ermB rRNA adenine N-6-methyltransferase in Clostridioides difficile [Q187X3]

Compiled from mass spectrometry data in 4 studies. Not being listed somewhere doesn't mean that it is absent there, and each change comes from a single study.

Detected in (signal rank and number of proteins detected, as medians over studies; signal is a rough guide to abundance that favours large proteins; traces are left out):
* cultured cells: #240 of 1600 (3 studies, 240 to 320)
* cultured cells (Clostridioides difficile with Agathobacter rectalis): #350 of 1700 (1 study)

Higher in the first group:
* spores vs vegetative cells — spores of Clostridioides difficile 630 vs vegetative cells of Clostridioides difficile 630 grown in culture — 76x (n=3)